== Toxoplasma gondii Protein kinase domain-containing protein (TGGT1_321650) ==

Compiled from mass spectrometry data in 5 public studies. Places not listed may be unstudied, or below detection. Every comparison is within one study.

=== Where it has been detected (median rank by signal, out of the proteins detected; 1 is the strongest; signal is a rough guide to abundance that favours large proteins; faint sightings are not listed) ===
tachyzoites [no. 630 of 4400 (3 studies, 400 to 720)]
cultured cells [no. 720 of 2600 (1 study)]

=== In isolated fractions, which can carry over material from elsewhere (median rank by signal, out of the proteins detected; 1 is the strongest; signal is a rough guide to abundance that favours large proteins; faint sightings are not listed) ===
tachyzoites, vesicle-depleted supernatant [no. 110 of 510 (1 study)]